**Mus musculus Atp5j2 ATP synthase subunit f, mitochondrial**

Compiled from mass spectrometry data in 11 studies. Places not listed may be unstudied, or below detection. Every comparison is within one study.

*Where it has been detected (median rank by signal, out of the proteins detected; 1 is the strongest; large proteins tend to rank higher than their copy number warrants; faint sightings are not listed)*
- Hepa 1-6 cells  rank 120 of 4500 (1 study)
- olfactory bulb  rank 220 of 2800 (1 study)
- kidney (Mus musculus with Mouse kidney parvovirus)  rank 400 of 2100 (1 study)
- cortical astrocytes  rank 700 of 1200 (1 study)
- thalamus  rank 2100 of 8800 (1 study)
- lens fiber cells  rank 1500 of 2400 (1 study)
- intestine  rank 2400 of 4500 (1 study)
- Th17 cells  rank 4200 of 6000 (1 study)

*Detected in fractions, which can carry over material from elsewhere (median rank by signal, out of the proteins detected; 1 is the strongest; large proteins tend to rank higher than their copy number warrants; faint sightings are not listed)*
- retina, membranes  rank 93 of 1100 (1 study)
- skeletal muscle, mitochondria  rank 99 of 340 (1 study)

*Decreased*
- MYC-driven hepatocellular carcinoma (MYC on) vs normal liver (MYC off) — liver of LAP-tTA/tetO-MYC mice — 3.4-fold (n=9)